PI 34:1

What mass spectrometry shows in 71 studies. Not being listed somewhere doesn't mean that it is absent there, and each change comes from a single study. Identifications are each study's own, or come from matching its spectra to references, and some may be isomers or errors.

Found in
• blood plasma (Homo sapiens)  10 studies
• blood serum (Homo sapiens)  4 studies
• blood plasma (Mus musculus)  4 studies
• head (Drosophila melanogaster)  3 studies
• kidney (Mus musculus)  3 studies
• brain (Mus musculus)  2 studies
• liver (Mus musculus)  2 studies
• skeletal muscle (Mus musculus)  2 studies
• small intestine (Mus musculus)  2 studies
• white adipose tissue (Mus musculus)  2 studies
• sciatic nerve (Mus musculus)  2 studies
• heart (Mus musculus)  2 studies
• blood serum (Mus musculus)  2 studies
• lung (Mus musculus)  2 studies
• cultured cells (Trypanosoma brucei brucei)  2 studies
• eggs (Aedes albopictus)  1 study
• bulb (Allium sativum)  1 study
• leaf (Arabidopsis thaliana)  1 study
• root (Arabidopsis thaliana)  1 study
• blood plasma (Canis lupus familiaris)  1 study
• cultured cells (Cryptococcus neoformans)  1 study
• fruit (Fragaria x ananassa)  1 study
• HEK293 cells (Homo sapiens)  1 study
• MDA-MB-468 cells (Homo sapiens)  1 study
• white adipose tissue (Homo sapiens)  1 study
• Huh7 cells (Homo sapiens)  1 study
• Huh-7 Lok cells (Homo sapiens)  1 study
• subcutaneous adipose tissue (Homo sapiens)  1 study
• GSC 8-11 cells (Homo sapiens)  1 study
• skeletal muscle (Homo sapiens)  1 study
• muscle (Homo sapiens)  1 study
• liver (Homo sapiens)  1 study
• BT-549 cells (Homo sapiens)  1 study
• 22Rv1 cells (Homo sapiens)  1 study
• BE(1)N cells (Homo sapiens)  1 study
• BE(2) cells (Homo sapiens)  1 study
• CHLA-122 cells (Homo sapiens)  1 study
• CHLA-136 cells (Homo sapiens)  1 study
• CHLA-15 cells (Homo sapiens)  1 study
• CHLA-20 cells (Homo sapiens)  1 study
• COG-N-144 cells (Homo sapiens)  1 study
• COG-N-145 cells (Homo sapiens)  1 study
• hepatocytes (Homo sapiens)  1 study
• umbilical cord blood plasma (Homo sapiens)  1 study
• cord blood plasma (Homo sapiens)  1 study
• brain organoids (Homo sapiens)  1 study
• HEK293T cells (Homo sapiens)  1 study
• A375 cells (Homo sapiens)  1 study
• A549-ACE2 cells (Homo sapiens)  1 study
• HT-1080 cells (Homo sapiens)  1 study
• juvenile whole animal (Metacarcinus magister)  1 study
• C2C12 cells (Mus musculus)  1 study
• adrenal gland (Mus musculus)  1 study
• brown adipose tissue (Mus musculus)  1 study
• ear skin (Mus musculus)  1 study
• eye (Mus musculus)  1 study
• feces (Mus musculus)  1 study
• testis (Mus musculus)  1 study
• retina (Mus musculus)  1 study
• RAW264.7 cells (Mus musculus)  1 study
• gastroesophageal junction (Mus musculus)  1 study
• colon (Mus musculus)  1 study
• pancreas (Mus musculus)  1 study
• spleen (Mus musculus)  1 study
• stomach (Mus musculus)  1 study
• entorhinal cortex (Mus musculus)  1 study
• primary visual cortex (Mus musculus)  1 study
• cortical neurons (Mus musculus)  1 study
• activated B cells (Mus musculus)  1 study
• CH12 cells (Mus musculus)  1 study
• lung (Mus musculus with Mycobacterium tuberculosis)  1 study
• spinal cord (Mus musculus)  1 study
• Neuro2A cells (Mus musculus)  1 study
• heart ventricle (Mus musculus)  1 study
• embryonic cerebral cortex (Mus musculus)  1 study
• embryonic brain hemisphere (Mus musculus)  1 study
• cerebral cortex (Mus musculus)  1 study
• CD4+ T cells (Mus musculus)  1 study
• distal colon (Rattus norvegicus)  1 study
• colon (Rattus norvegicus)  1 study
• intestinal neoplasm (Rattus norvegicus)  1 study
• blood serum (Rattus norvegicus)  1 study
• blood plasma (Rattus norvegicus)  1 study
• fruit (Solanum lycopersicum)  1 study

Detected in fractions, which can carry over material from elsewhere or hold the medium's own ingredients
• corpus luteum, lipid droplets (Bos taurus)  1 study
• skeletal muscle, mitochondria (Homo sapiens)  1 study
• RAW264.7 cells, mitochondria (Mus musculus)  1 study
• RAW264.7 cells, nucleus (Mus musculus)  1 study
• RAW264.7 cells, plasma membrane (Mus musculus)  1 study
• gastrocnemius muscle, mitochondria (Rattus norvegicus)  1 study
• kidney cortex, mitochondria (Rattus norvegicus)  1 study

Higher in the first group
• swim training (4 weeks) vs non-swimming, in blood plasma of adult male FVB/N mice: 1.5× (n=6)
• delivery vs first trimester, in maternal blood plasma from pregnant women: 1.6× (n=56)
• lauric acid-rich diet vs normal chow, both with vehicle, in plasma of female mice with experimental autoimmune encephalomyelitis: 5.5× (n=9)
• after meal vs before meal, high-fat diet, in blood plasma of rats fed a high-fat diet: 2.3× (n=10)
• high-fat diet vs low-fat control diet, after meal, in blood plasma of rats fed a high-fat diet vs blood plasma of rats fed a low-fat control diet: 1.5× (n=10)
• deoxycholic acid in drinking water vs plain water, both on chow diet, in serum of adult male C57BL/6 mice: 1.8× (n=11)
• Fads2 knockout vs wild type, in brown adipose tissue of 8-10 week old male C57BL/6J mice: 2.2× (n=3)
• fish oil vs control, in colon of rats: 2.8× (n=3)
• fish oil vs no fish oil, both with AOM, in colon of rats: 3× (n=3)
• MMV688776 (0.5 µM, 5 h) vs DMSO, in cultured bloodstream-form Trypanosoma brucei brucei strain 427 cells: 1.7× (n=3)
• MMV688797 (0.5 µM, 5 h) vs DMSO, in cultured bloodstream-form Trypanosoma brucei brucei strain 427 cells: 1.6× (n=4)
• MMV689028 (0.5 µM, 5 h) vs DMSO, in cultured bloodstream-form Trypanosoma brucei brucei strain 427 cells: 1.6× (n=4)
• MMV689029 (0.5 µM, 5 h) vs DMSO, in cultured bloodstream-form Trypanosoma brucei brucei strain 427 cells: 1.6× (n=4)
• fish oil vs no fish oil, without tumor, in distal colon of rats: 2.3× (n=3)
• fish oil vs no fish oil, with tumor, in distal colon of rats: 2× (n=3)
• Fads2 knockout vs wild type, in liver of 8-10 week old male C57BL/6J mice: 1.9× (n=3)
• 12 weeks after Mycobacterium tuberculosis infection vs uninfected, in lung of adult female BALB/c mice: 1.5× (n=5)
• caPI3K transgene (homozygous) vs non-transgenic, females, in ventricles of approximately 20-week-old female FVB/N mice: 1.6× (n=12)

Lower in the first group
• dominant-negative Twinkle (K320E) vs Cre control, in in vitro LPS-activated splenic B cells from mice: 1.7× (n=7)
• prednisolone (3 days) vs before treatment, in blood plasma of fasted adult Beagle dogs in the prednisolone study: 1.9× (n=8)
• alkylglycerol diet vs standard chow, in non-transgenic mice, in blood plasma of 26-week-old female mice: 1.7× (n=11)
• alkylglycerol diet vs standard chow, in dilated cardiomyopathy, in blood plasma of 26-week-old male mice: 2.4× (n=8)
• high-fat diet vs chow diet, both with plain water, in serum of adult male C57BL/6 mice: 1.6× (n=11)
• high fat diet vs control diet, in Chchd10 S55L mutant mice, in serum of 250-day-old female mice: 2.1× (n=6)
• Cre-positive (Myrf loss) vs Cre-negative, 12 weeks after tamoxifen, in brain of Plp1-iCKO-Myrf mice: 1.6× (n=5)
• Th17 conditions vs no added cytokines, wild type, in in vitro differentiated CD4+ T cells from wild-type C57BL/6 mice: 1.8× (n=3)
• maternal LPS (12 h) vs vehicle, in liver of female fetuses of C57BL/6JRj mice at gestation day 17: 1.5× (n=8)
• Cre-positive (Myrf loss) vs Cre-negative, 12 weeks after tamoxifen, in spinal cord of Plp1-iCKO-Myrf mice: 1.5× (n=5)

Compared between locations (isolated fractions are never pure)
• cord blood vs first trimester maternal plasma, in Homo sapiens: 1.9× lower (n=44)